== Protein content of Escherichia coli BL21(DE3) whole-cell extract prepared for cell-free protein synthesis (rows 1–386 of 1930) ==

Escherichia coli BL21(DE3) without added plasmids was grown in rich 2YTP medium at 30 °C, given IPTG early in exponential growth and harvested at mid-exponential density. The cells were lysed by sonication and the 12,000 g supernatant was incubated briefly at 30 °C, which is the standard way to make an extract for cell-free protein synthesis. This extract serves as the conventional baseline against which engineered extracts are judged.

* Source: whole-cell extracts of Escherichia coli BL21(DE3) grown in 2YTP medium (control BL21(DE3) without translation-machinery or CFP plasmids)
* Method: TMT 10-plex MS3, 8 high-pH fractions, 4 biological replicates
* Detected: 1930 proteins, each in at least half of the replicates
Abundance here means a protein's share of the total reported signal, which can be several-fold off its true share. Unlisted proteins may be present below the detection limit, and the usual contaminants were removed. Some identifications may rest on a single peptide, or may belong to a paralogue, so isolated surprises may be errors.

1. groL 60 kDa chaperonin; 1.5%
2. tnaA Tryptophanase; 1.5%
3. ECBD_1865 Glyceraldehyde-3-phosphate dehydrogenase; 1.4%
4. ECBD_2666 Porin Gram-negative type; 1.2%
5. ECBD_2684 30S ribosomal protein S1; 1.2%
6. dnaK Chaperone protein DnaK; 1.1%
7. ECBD_4002 Maltodextrin-binding protein; 1.1%
8. tig Trigger factor; 0.96%
9. ECBD_2463 Isocitrate dehydrogenase; 0.96%
10. ECBD_3503 Dihydrolipoyl dehydrogenase; 0.91%
11. ECBD_2638 OmpA domain protein transmembrane region-containing protein; 0.9%
12. lacZ Beta-galactosidase; 0.9%
13. rplI 50S ribosomal protein L9; 0.88%
14. ECBD_3501 Aconitate hydratase B; 0.87%
15. rpoC DNA-directed RNA polymerase subunit beta'; 0.87%
16. ECBD_0328 Alpha-1,4 glucan phosphorylase; 0.78%
17. rplB 50S ribosomal protein L2; 0.76%
18. rpsC 30S ribosomal protein S3; 0.75%
19. eno Enolase; 0.75%
20. ECBD_3047 Alkyl hydroperoxide reductase C; 0.75%
21. rpoB DNA-directed RNA polymerase subunit beta; 0.73%
22. ECBD_3505 Pyruvate dehydrogenase E1 component; 0.72%
23. sucC Succinate--CoA ligase; 0.71%
24. rplC 50S ribosomal protein L3; 0.68%
25. rho Transcription termination factor Rho; 0.66%
26. pgk Phosphoglycerate kinase; 0.66%
27. glpK Glycerol kinase; 0.65%
28. ECBD_3912 Glycoside hydrolase family 4; 0.62%
29. ECBD_2935 2-oxoglutarate dehydrogenase, E1 subunit; 0.62%
30. sucD Succinate--CoA ligase; 0.62%
31. rpsD 30S ribosomal protein S4; 0.61%
32. rpsE 30S ribosomal protein S5; 0.54%
33. mdh Malate dehydrogenase; 0.54%
34. tal Transaldolase; 0.53%
35. ECBD_0813 Fructose-bisphosphate aldolase; 0.53%
36. rpsB 30S ribosomal protein S2; 0.52%
37. rplA 50S ribosomal protein L1; 0.51%
38. infB '(Translation initiation factor IF-2; 0.5%
39. ECBD_4032 Histone family protein DNA-binding protein; 0.5%
40. rplE 50S ribosomal protein L5; 0.5%
41. atpD ATP synthase subunit beta; 0.48%
42. atpA ATP synthase subunit alpha; 0.48%
43. ECBD_2906 DNA-directed RNA polymerase; 0.46%
44. rplD 50S ribosomal protein L4; 0.46%
45. ECBD_1818 Cold-shock DNA-binding domain protein; 0.45%
46. rplF 50S ribosomal protein L6; 0.44%
47. ECBD_2934 Dihydrolipoyllysine-residue succinyltransferase component of 2-oxoglutarate dehydrogenase complex; 0.43%
48. ECBD_4115 Superoxide dismutase; 0.43%
49. ECBD_1267 Cysteine synthase; 0.43%
50. ECBD_2941 Citrate synthase; 0.43%
51. rpsM 30S ribosomal protein S13; 0.42%
52. rplL 50S ribosomal protein L7/L12; 0.42%
53. rplO 50S ribosomal protein L15; 0.42%
54. ECBD_2385 DNA-binding protein; 0.41%
55. groS 10 kDa chaperonin; 0.39%
56. ECBD_3504 Acetyltransferase component of pyruvate dehydrogenase complex; 0.39%
57. ECBD_3892 Aspartate ammonia-lyase; 0.38%
58. ECBD_2692 Formate acetyltransferase; 0.38%
59. lamB Maltoporin; 0.38%
60. gatZ D-tagatose-1,6-bisphosphate aldolase subunit GatZ; 0.37%
61. rplQ 50S ribosomal protein L17; 0.37%
62. rpsF 30S ribosomal protein S6; 0.36%
63. rpoA DNA-directed RNA polymerase subunit alpha; 0.35%
64. purA Adenylosuccinate synthetase; 0.35%
65. proS Proline--tRNA ligase; 0.35%
66. rpsJ 30S ribosomal protein S10; 0.34%
67. rpsG 30S ribosomal protein S7; 0.34%
68. ECBD_2580 Bifunctional protein PutA; 0.33%
69. ECBD_2667 Aminotransferase; 0.33%
70. ECBD_1630 6-phosphogluconate dehydrogenase, decarboxylating; 0.32%
71. rplM 50S ribosomal protein L13; 0.31%
72. pyrG CTP synthase; 0.31%
73. adk Adenylate kinase; 0.31%
74. valS Valine--tRNA ligase; 0.31%
75. carB Carbamoyl-phosphate synthase large chain; 0.31%
76. ECBD_2937 Succinate dehydrogenase flavoprotein subunit; 0.31%
77. pnp Polyribonucleotide nucleotidyltransferase; 0.3%
78. rplX 50S ribosomal protein L24; 0.3%
79. ileS Isoleucine--tRNA ligase; 0.3%
80. ECBD_0402 Peptidyl-prolyl cis-trans isomerase; 0.3%
81. gpmA 2,3-bisphosphoglycerate-dependent phosphoglycerate mutase; 0.29%
82. rplS 50S ribosomal protein L19; 0.29%
83. glyA Serine hydroxymethyltransferase; 0.29%
84. leuS Leucine--tRNA ligase; 0.28%
85. rplN 50S ribosomal protein L14; 0.28%
86. clpB Chaperone protein ClpB; 0.28%
87. ECBD_1566 Alcohol dehydrogenase GroES domain protein; 0.28%
88. ECBD_0803 Transketolase; 0.28%
89. rpsS 30S ribosomal protein S19; 0.28%
90. rplJ 50S ribosomal protein L10; 0.27%
91. ECBD_2383 Aldehyde-alcohol dehydrogenase; 0.27%
92. ECBD_3215 Histone family protein DNA-binding protein; 0.26%
93. ECBD_1378 NADH-quinone oxidoreductase; 0.26%
94. htpG Chaperone protein HtpG; 0.25%
95. rplK 50S ribosomal protein L11; 0.24%
96. rplR 50S ribosomal protein L18; 0.24%
97. ECBD_0489 Biotin carboxylase; 0.24%
98. ftsH ATP-dependent zinc metalloprotease FtsH; 0.24%
99. rpsR 30S ribosomal protein S18; 0.23%
100. ECBD_3384 Aminoacyl-histidine dipeptidase; 0.23%
101. ilvC Ketol-acid reductoisomerase (NADP(+)); 0.23%
102. asnS Asparagine--tRNA ligase; 0.23%
103. pheT Phenylalanine--tRNA ligase beta subunit; 0.23%
104. rplY 50S ribosomal protein L25; 0.23%
105. tpx Thiol peroxidase; 0.23%
106. rplU 50S ribosomal protein L21; 0.23%
107. ECBD_1944 Phosphoenolpyruvate synthase; 0.22%
108. nuoC NADH-quinone oxidoreductase subunit C/D; 0.22%
109. nusA Transcription termination/antitermination protein NusA; 0.22%
110. tpiA Triosephosphate isomerase; 0.22%
111. glyS Glycine--tRNA ligase beta subunit; 0.22%
112. gcvP Glycine dehydrogenase (decarboxylating); 0.22%
113. ECBD_1969 Pyruvate kinase; 0.22%
114. rpsT 30S ribosomal protein S20; 0.21%
115. hslU ATP-dependent protease ATPase subunit HslU; 0.21%
116. rpmE 50S ribosomal protein L31; 0.21%
117. ECBD_1264 PTS system, glucose subfamily, IIA subunit; 0.21%
118. ECBD_1265 Phosphoenolpyruvate-protein phosphotransferase; 0.21%
119. deoD Purine nucleoside phosphorylase DeoD-type; 0.21%
120. dapD 2,3,4,5-tetrahydropyridine-2,6-dicarboxylate N-succinyltransferase; 0.21%
121. rplT 50S ribosomal protein L20; 0.21%
122. rplV 50S ribosomal protein L22; 0.21%
123. ECBD_1350 Cationic amino acid ABC transporter, periplasmic binding protein; 0.2%
124. ECBD_2329 Enoyl-[acyl-carrier-protein] reductase; 0.2%
125. pckA Phosphoenolpyruvate carboxykinase (ATP); 0.2%
126. rpmA 50S ribosomal protein L27; 0.2%
127. metG Methionine--tRNA ligase; 0.2%
128. rpsN 30S ribosomal protein S14; 0.2%
129. atpF ATP synthase subunit b; 0.19%
130. ECBD_1377 NADH-quinone oxidoreductase subunit F; 0.19%
131. ECBD_1362 Phosphate acetyltransferase; 0.19%
132. arnA Bifunctional polymyxin resistance protein ArnA; 0.19%
133. rpmB 50S ribosomal protein L28; 0.19%
134. ECBD_0704 Type I secretion outer membrane protein, TolC family; 0.19%
135. ECBD_3441 Outer membrane chaperone Skp (OmpH); 0.18%
136. aspS Aspartate--tRNA ligase; 0.18%
137. ECBD_2996 Extracellular solute-binding protein family 3; 0.18%
138. ppa Inorganic pyrophosphatase; 0.17%
139. ECBD_0243 Oligopeptidase A; 0.17%
140. ECBD_4157 Glutamine synthetase; 0.17%
141. bamA Outer membrane protein assembly factor BamA; 0.17%
142. ECBD_2379 Extracellular solute-binding protein family 5; 0.17%
143. kbl 2-amino-3-ketobutyrate coenzyme A ligase; 0.17%
144. ECBD_3133 Peptidyl-prolyl cis-trans isomerase; 0.17%
145. pgi Glucose-6-phosphate isomerase; 0.17%
146. ppc Phosphoenolpyruvate carboxylase; 0.17%
147. serS Serine--tRNA ligase; 0.17%
148. ECBD_1987 Superoxide dismutase; 0.16%
149. EXTRA_0125; 0.16%
150. ECBD_0316 Glycerol-3-phosphate dehydrogenase; 0.16%
151. rpsI 30S ribosomal protein S9; 0.16%
152. guaA GMP synthase [glutamine-hydrolyzing]; 0.16%
153. deoB Phosphopentomutase; 0.16%
154. glmS Glutamine--fructose-6-phosphate aminotransferase [isomerizing]; 0.16%
155. rpsU 30S ribosomal protein S21; 0.16%
156. ECBD_3214 Peptidylprolyl isomerase; 0.15%
157. rpsK 30S ribosomal protein S11; 0.15%
158. ECBD_2731 Cationic amino acid ABC transporter, periplasmic binding protein; 0.15%
159. tyrS Tyrosine--tRNA ligase; 0.15%
160. ECBD_2034 Fumarate hydratase class I; 0.15%
161. rpsH 30S ribosomal protein S8; 0.15%
162. iscS Cysteine desulfurase IscS; 0.15%
163. ECBD_1426 Ribonucleoside-diphosphate reductase; 0.15%
164. metE 5-methyltetrahydropteroyltriglutamate--homocysteine methyltransferase; 0.15%
165. thrS Threonine--tRNA ligase; 0.15%
166. rpsO 30S ribosomal protein S15; 0.15%
167. cysI Sulfite reductase [NADPH] hemoprotein beta-component; 0.14%
168. atpG ATP synthase gamma chain; 0.14%
169. frr '(Ribosome-recycling factor; 0.14%
170. lysS Lysine--tRNA ligase; 0.14%
171. rpsP 30S ribosomal protein S16; 0.14%
172. ECBD_1256 Sulfate ABC transporter, periplasmic sulfate-binding protein; 0.14%
173. ftsZ Cell division protein FtsZ; 0.14%
174. ECBD_1336 Beta-ketoacyl synthase; 0.14%
175. hemL Glutamate-1-semialdehyde 2,1-aminomutase; 0.14%
176. hldD ADP-L-glycero-D-manno-heptose-6-epimerase; 0.14%
177. ECBD_1421 Glycerophosphoryl diester phosphodiesterase; 0.13%
178. ECBD_2936 Succinate dehydrogenase iron-sulfur subunit; 0.13%
179. argH Argininosuccinate lyase; 0.13%
180. ECBD_1040 Substrate-binding region of ABC-type glycine betaine transport system; 0.13%
181. ECBD_3794 Alpha,alpha-phosphotrehalase; 0.13%
182. katG Catalase-peroxidase; 0.13%
183. rplW 50S ribosomal protein L23; 0.13%
184. serC Phosphoserine aminotransferase; 0.13%
185. ECBD_4156 GTP-binding protein TypA; 0.13%
186. guaB Inosine-5'-monophosphate dehydrogenase; 0.13%
187. rpsQ 30S ribosomal protein S17; 0.12%
188. rplP 50S ribosomal protein L16; 0.12%
189. ECBD_1266 Phosphotransferase system, phosphocarrier protein HPr; 0.12%
190. dps DNA protection during starvation protein; 0.12%
191. ECBD_1227 Malate dehydrogenase (Oxaloacetate-decarboxylating) (NADP(+)), Phosphate acetyltransferase; 0.12%
192. accD Acetyl-coenzyme A carboxylase carboxyl transferase subunit beta; 0.12%
193. rpoD RNA polymerase sigma factor RpoD; 0.12%
194. trpS Tryptophan--tRNA ligase; 0.12%
195. gyrA DNA gyrase subunit A; 0.11%
196. ECBD_2812 Cationic amino acid ABC transporter, periplasmic binding protein; 0.11%
197. prs Ribose-phosphate pyrophosphokinase; 0.11%
198. zwf Glucose-6-phosphate 1-dehydrogenase; 0.11%
199. ECBD_2707 Thioredoxin reductase; 0.11%
200. ECBD_2506 3-oxoacyl-[acyl-carrier-protein] synthase 2; 0.11%
201. ECBD_4069 Sulfatase; 0.11%
202. glnS Glutamine--tRNA ligase; 0.11%
203. ECBD_3493 Carbonic anhydrase; 0.11%
204. ECBD_3046 Alkyl hydroperoxide reductase, F subunit; 0.11%
205. gyrB DNA gyrase subunit B; 0.11%
206. secB Protein-export protein SecB; 0.11%
207. kdsA 2-dehydro-3-deoxyphosphooctonate aldolase; 0.11%
208. ECBD_3629 ABC transporter related; 0.11%
209. ECBD_2002 17 kDa surface antigen; 0.11%
210. argG Argininosuccinate synthase; 0.11%
211. mreB Cell shape-determining protein MreB; 0.11%
212. secA Protein translocase subunit SecA; 0.1%
213. gmhA Phosphoheptose isomerase; 0.1%
214. ECBD_0180 Cold-shock DNA-binding domain protein; 0.1%
215. hisS Histidine--tRNA ligase; 0.1%
216. ackA Acetate kinase; 0.1%
217. ychF Ribosome-binding ATPase YchF; 0.1%
218. ECBD_1784 Pyruvate kinase; 0.1%
219. rne Ribonuclease E; 0.1%
220. ECBD_2509 Malonyl CoA-acyl carrier protein transacylase; 0.099%
221. nusG Transcription termination/antitermination protein NusG; 0.098%
222. ECBD_2225 Aldehyde Dehydrogenase; 0.098%
223. ECBD_3084 6,7-dihydropteridine reductase; 0.097%
224. pepB Peptidase B; 0.096%
225. ECBD_3421 Lipoprotein; 0.096%
226. rpsL 30S ribosomal protein S12; 0.096%
227. ECBD_2734 Cationic amino acid ABC transporter, periplasmic binding protein; 0.096%
228. ECBD_2809 Virulence-related outer membrane protein; 0.095%
229. grpE Protein GrpE; 0.094%
230. pal Peptidoglycan-associated protein; 0.093%
231. dnaJ Chaperone protein DnaJ; 0.093%
232. ECBD_1968 LPP repeat-containing protein; 0.093%
233. ispG 4-hydroxy-3-methylbut-2-en-1-yl diphosphate synthase (flavodoxin); 0.093%
234. rpmD 50S ribosomal protein L30; 0.092%
235. carA Carbamoyl-phosphate synthase small chain; 0.091%
236. clpX ATP-dependent Clp protease ATP-binding subunit ClpX; 0.091%
237. accA Acetyl-coenzyme A carboxylase carboxyl transferase subunit alpha; 0.091%
238. yidC Membrane protein insertase YidC; 0.091%
239. surA Chaperone SurA; 0.09%
240. ais Lipopolysaccharide core heptose(II)-phosphate phosphatase; 0.089%
241. asd Aspartate-semialdehyde dehydrogenase; 0.088%
242. gcvT Aminomethyltransferase; 0.088%
243. cysJ Sulfite reductase; 0.088%
244. rhlB ATP-dependent RNA helicase RhlB; 0.088%
245. ECBD_4259 Thioredoxin; 0.088%
246. ECBD_3822 Peptidyl-prolyl cis-trans isomerase; 0.087%
247. rpmC 50S ribosomal protein L29; 0.087%
248. ECBD_2663 Aminopeptidase N; 0.087%
249. metK S-adenosylmethionine synthase; 0.087%
250. nuoB NADH-quinone oxidoreductase subunit B; 0.086%
251. ECBD_0329 4-alpha-glucanotransferase; 0.086%
252. ECBD_2928 Cytochrome bd ubiquinol oxidase subunit I; 0.086%
253. secD Protein translocase subunit SecD; 0.085%
254. recA Protein RecA; 0.085%
255. ECBD_1088 Sigma 54 modulation protein/ribosomal protein S30EA; 0.085%
256. argS Arginine--tRNA ligase; 0.085%
257. proQ RNA chaperone ProQ; 0.085%
258. ndk Nucleoside diphosphate kinase; 0.085%
259. ECBD_2042 Uncharacterized protein; 0.084%
260. rnb Exoribonuclease 2; 0.083%
261. ECBD_0391 Transcriptional regulator, Crp/Fnr family; 0.083%
262. ECBD_0518 Glutathione S-transferase domain protein; 0.083%
263. gltX Glutamate--tRNA ligase; 0.082%
264. yajC Sec translocon accessory complex subunit YajC; 0.082%
265. ECBD_2508 3-oxoacyl-(Acyl-carrier-protein) reductase; 0.081%
266. ECBD_1565 PTS system, galactitol-specific IIC subunit; 0.081%
267. lipA Lipoyl synthase; 0.081%
268. speA Biosynthetic arginine decarboxylase; 0.081%
269. malK Maltose/maltodextrin import ATP-binding protein MalK; 0.08%
270. pepA Probable cytosol aminopeptidase; 0.08%
271. acs Acetyl-coenzyme A synthetase; 0.08%
272. arnB UDP-4-amino-4-deoxy-L-arabinose--oxoglutarate aminotransferase; 0.079%
273. rpiA Ribose-5-phosphate isomerase A; 0.079%
274. pdxB Erythronate-4-phosphate dehydrogenase; 0.079%
275. luxS S-ribosylhomocysteine lyase; 0.078%
276. ECBD_3790 Endoribonuclease L-PSP; 0.078%
277. ECBD_2973 Phosphoglucomutase, alpha-D-glucose phosphate-specific; 0.076%
278. ECBD_4018 Methionine synthase; 0.075%
279. yebC Probable transcriptional regulatory protein YebC; 0.075%
280. greA Transcription elongation factor GreA; 0.075%
281. folE GTP cyclohydrolase 1; 0.075%
282. EXTRA_0117; 0.075%
283. ECBD_1631 UDP-glucose 6-dehydrogenase; 0.074%
284. EXTRA_0121; 0.074%
285. ECBD_4022 Isocitrate lyase; 0.074%
286. ECBD_3226 Ubiquinol oxidase subunit 2; 0.074%
287. topA DNA topoisomerase 1; 0.073%
288. pepQ Xaa-Pro dipeptidase; 0.071%
289. yajQ UPF0234 protein YajQ; 0.07%
290. ECBD_1619 DegT/DnrJ/EryC1/StrS aminotransferase; 0.07%
291. ECBD_3998 Maltose operon periplasmic; 0.07%
292. ECBD_2991 PhoH family protein; 0.069%
293. upp Uracil phosphoribosyltransferase; 0.068%
294. ihfA Integration host factor subunit alpha; 0.068%
295. ECBD_3227 Cytochrome o ubiquinol oxidase, subunit I; 0.068%
296. dadA D-amino acid dehydrogenase; 0.068%
297. fabA 3-hydroxydecanoyl-[acyl-carrier-protein] dehydratase; 0.068%
298. ECBD_4198 Uridine phosphorylase; 0.068%
299. ribH 6,7-dimethyl-8-ribityllumazine synthase; 0.067%
300. ECBD_2447 Site-determining protein; 0.067%
301. tolB Tol-Pal system protein TolB; 0.065%
302. argD Acetylornithine/succinyldiaminopimelate aminotransferase; 0.064%
303. EXTRA_0127; 0.064%
304. dld Quinone-dependent D-lactate dehydrogenase; 0.064%
305. bamC Outer membrane protein assembly factor BamC; 0.064%
306. ECBD_1810 Carboxyl-terminal protease; 0.063%
307. ECBD_0550 Toluene tolerance family protein; 0.063%
308. ECBD_3019 Beta-lactamase; 0.063%
309. tdh L-threonine 3-dehydrogenase; 0.063%
310. ECBD_3193 Efflux transporter, RND family, MFP subunit; 0.063%
311. ECBD_3494 Hypoxanthine phosphoribosyltransferase; 0.062%
312. ECBD_3619 Two component transcriptional regulator, winged helix family; 0.062%
313. ECBD_3859 Modulator of FtsH protease HflC; 0.061%
314. ECBD_2576 Uncharacterized protein; 0.061%
315. ECBD_3315 Transferase hexapeptide repeat containing protein; 0.061%
316. lptD LPS-assembly protein LptD; 0.061%
317. ihfB Integration host factor subunit beta; 0.061%
318. murA UDP-N-acetylglucosamine 1-carboxyvinyltransferase; 0.061%
319. ECBD_1564 Protein-N(Pi)-phosphohistidine--sugar phosphotransferase; 0.061%
320. ECBD_2100 Short-chain dehydrogenase/reductase SDR; 0.061%
321. EXTRA_0130; 0.061%
322. ECBD_1789 2-dehydro-3-deoxyphosphogluconate aldolase/4-hydroxy-2-oxoglutarate aldolase; 0.06%
323. ECBD_2476 Putrescine-binding periplasmic protein; 0.06%
324. ECBD_1151 Inositol-1-monophosphatase; 0.06%
325. sthA Soluble pyridine nucleotide transhydrogenase; 0.06%
326. mukB Chromosome partition protein MukB; 0.06%
327. glmU Bifunctional protein GlmU; 0.059%
328. mdoG Glucans biosynthesis protein G; 0.059%
329. ilvD Dihydroxy-acid dehydratase; 0.058%
330. ECBD_0530 Glutamate synthase (Ferredoxin); 0.057%
331. ECBD_0115 Glutaredoxin; 0.057%
332. ECBD_2343 Aconitate hydratase; 0.057%
333. ECBD_0472 Putative transferase; 0.056%
334. ECBD_4279 Periplasmic binding protein/LacI transcriptional regulator; 0.056%
335. ECBD_2803 ABC transporter related; 0.056%
336. fumC Fumarate hydratase class II; 0.056%
337. ECBD_1376 NADH-quinone oxidoreductase, E subunit; 0.056%
338. rpmH 50S ribosomal protein L34; 0.055%
339. gshB Glutathione synthetase; 0.055%
340. prfB Peptide chain release factor 2; 0.055%
341. gpmI 2,3-bisphosphoglycerate-independent phosphoglycerate mutase; 0.055%
342. ECBD_3292 Delta-aminolevulinic acid dehydratase; 0.054%
343. csrA Translational regulator CsrA; 0.054%
344. ECBD_3457 Periplasmic serine endoprotease DegP-like; 0.054%
345. fabZ 3-hydroxyacyl-[acyl-carrier-protein] dehydratase FabZ; 0.054%
346. cysS Cysteine--tRNA ligase; 0.054%
347. ffh Signal recognition particle protein; 0.053%
348. ECBD_0114 Rhodanese domain protein; 0.053%
349. pheS Phenylalanine--tRNA ligase alpha subunit; 0.052%
350. ddl D-alanine--D-alanine ligase; 0.052%
351. cysN Sulfate adenylyltransferase subunit 1; 0.052%
352. glmM Phosphoglucosamine mutase; 0.052%
353. polA DNA polymerase I; 0.052%
354. yggX Probable Fe(2+)-trafficking protein; 0.052%
355. rpmF 50S ribosomal protein L32; 0.052%
356. ygfZ tRNA-modifying protein YgfZ; 0.051%
357. ECBD_3860 Protein HflK; 0.051%
358. garR 2-hydroxy-3-oxopropionate reductase; 0.051%
359. ECBD_1614 dTDP-glucose 4,6-dehydratase; 0.051%
360. dapA 4-hydroxy-tetrahydrodipicolinate synthase; 0.051%
361. ECBD_1563 Putative PTS IIA-like nitrogen-regulatory protein PtsN; 0.05%
362. ECBD_1209 Peroxiredoxin; 0.05%
363. ECBD_3917 Sulfatase; 0.05%
364. ECBD_3796 Anaerobic ribonucleoside-triphosphate reductase; 0.049%
365. lldD L-lactate dehydrogenase; 0.049%
366. panC Pantothenate synthetase; 0.049%
367. miaB tRNA-2-methylthio-N(6)-dimethylallyladenosine synthase; 0.049%
368. nadE NH(3)-dependent NAD(+) synthetase; 0.049%
369. damX Cell division protein DamX; 0.049%
370. ECBD_1155 Iron-sulfur cluster assembly scaffold protein IscU; 0.049%
371. ECBD_3194 Efflux pump membrane transporter; 0.048%
372. ECBD_2043 NAD(P) transhydrogenase subunit alpha; 0.048%
373. ECBD_2712 ATP-dependent Clp protease, ATP-binding subunit clpA; 0.048%
374. atpH ATP synthase subunit delta; 0.048%
375. ECBD_3681 Site-specific DNA-methyltransferase (Adenine-specific); 0.048%
376. ECBD_2032 Uncharacterized protein; 0.048%
377. maeA NAD-dependent malic enzyme; 0.048%
378. nfuA Fe/S biogenesis protein NfuA; 0.047%
379. ECBD_1989 Glutaredoxin; 0.047%
380. fbp Fructose-1,6-bisphosphatase class 1; 0.046%
381. ECBD_3816 2',3'-cyclic-nucleotide 2'-phosphodiesterase; 0.046%
382. ECBD_0082 YicC domain protein; 0.046%
383. der; 0.046%
384. ECBD_1526 Glycoside hydrolase family 3 domain protein; 0.045%
385. deaD ATP-dependent RNA helicase DeaD; 0.045%
386. proA Gamma-glutamyl phosphate reductase; 0.045%

The most abundant proteins are what an actively translating lysate should contain: the chaperones GroEL, DnaK and trigger factor, ribosomal proteins and RNA polymerase subunits, glycolytic and TCA-cycle enzymes, and outer-membrane porins carried over in the clarified supernatant. Tryptophanase and beta-galactosidase also rank high; BL21(DE3) keeps its lac operon, which the added IPTG induces. The four replicates come from two independent extract preparations, so they are not four independent cultures.